## Canis lupus ACSL1 – Acyl-CoA synthetase long chain family member 1

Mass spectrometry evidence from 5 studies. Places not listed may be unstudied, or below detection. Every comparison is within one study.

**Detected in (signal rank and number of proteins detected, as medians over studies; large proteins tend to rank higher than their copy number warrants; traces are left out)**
* mammary tumor  rank 960 of 2000 (1 study)
* MDCK cells (Canis lupus familiaris with Influenza A virus)  rank 840 of 1300 (1 study)
* SI-6 cells (Canis lupus familiaris with Influenza A virus)  rank 850 of 1300 (1 study)
* endothelial colony-forming cells  rank 3600 of 7200 (1 study)

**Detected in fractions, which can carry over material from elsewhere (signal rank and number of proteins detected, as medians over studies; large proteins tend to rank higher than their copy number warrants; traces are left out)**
* jejunum, mucus  rank 1000 of 3500 (1 study)

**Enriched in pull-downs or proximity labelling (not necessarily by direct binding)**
* anti-GFP pull-downs from MDCK-C7 cells expressing tagged human claudins or GFP | claudin 10b pull-down vs GFP alone | 2.7-fold (n=4)